== XTH25 Probable xyloglucan endotransglucosylase/hydrolase protein 25, Arabidopsis thaliana ==

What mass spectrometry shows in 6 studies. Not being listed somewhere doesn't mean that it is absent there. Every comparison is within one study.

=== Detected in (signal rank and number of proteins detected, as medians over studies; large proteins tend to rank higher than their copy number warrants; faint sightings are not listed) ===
  seed	rank 65 of 1400 (3 studies, 51 to 69)
  dry seed	rank 150 of 2800 (1 study)

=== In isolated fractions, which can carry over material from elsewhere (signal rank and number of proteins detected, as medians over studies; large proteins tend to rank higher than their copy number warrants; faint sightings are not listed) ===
  seed, polysomes	rank 130 of 5300 (1 study)
  seed, monosomes	rank 180 of 6300 (1 study)

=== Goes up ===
  seeds of Arabidopsis thaliana accession Cvi-0 vs seeds of Arabidopsis thaliana accession Col-0 | Cvi-0 vs Col-0, imbibed seeds, monosomal fraction | 13× (n=3)
  seeds of Arabidopsis thaliana accession Cvi-0 vs seeds of Arabidopsis thaliana accession Col-0 | Cvi-0 vs Col-0, imbibed seeds, polysomal fraction | 4.4× (n=3)

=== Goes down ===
  dry seeds of Arabidopsis thaliana | YFP-AFP2 overexpression vs dwa1 dwa2 double mutant, both in dwa1 dwa2 background | 1.8× (n=3)
  seeds of Arabidopsis thaliana Col-0 | 26 h vs 6 h after imbibition | 4.8× (n=3)
  seeds of Arabidopsis thaliana Col-0 | 48 h vs 26 h after imbibition | 7.9× (n=3)
  seeds of Arabidopsis thaliana Col-0 | 72 h vs 48 h after imbibition | 4.2× (n=3)
  seeds of Arabidopsis thaliana accession Col-0 | imbibed (48 h) vs after-ripened seeds, monosomal fraction | 40× (n=3)
  seeds of Arabidopsis thaliana accession Col-0 | imbibed (48 h) vs freshly harvested seeds, polysomal fraction | 25× (n=3)
  seeds of Arabidopsis thaliana accession Cvi-0 | imbibed (48 h) vs after-ripened seeds, monosomal fraction | 2.5× (n=3)
  whole seedlings of Arabidopsis thaliana Col-0 grown 3 days in the dark | 24 h white light vs 0 h (etiolated) | 2.8× (n=3)
  whole seedlings of Arabidopsis thaliana Col-0 grown 3 days in the dark | 48 h white light vs 0 h (etiolated) | 2.5× (n=3)
  whole seedlings of Arabidopsis thaliana Col-0 grown 3 days in the dark | 72 h white light vs 0 h (etiolated) | 4.4× (n=3)
  whole seedlings of Arabidopsis thaliana Col-0 grown 3 days in the dark | 96 h white light vs 0 h (etiolated) | 3.2× (n=3)